Title: Neurospora crassa NCU04104 (Chromosome segregation protein Cse1) [Q1K6V2]

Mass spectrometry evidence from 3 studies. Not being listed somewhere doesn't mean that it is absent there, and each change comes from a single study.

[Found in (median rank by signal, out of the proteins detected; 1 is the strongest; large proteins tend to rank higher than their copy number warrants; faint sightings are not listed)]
- mycelium	#240 of 3600 (1 study)
- conidia	#340 of 3600 (1 study)
- cultured cells	#540 of 3200 (2 studies, 330 to 750)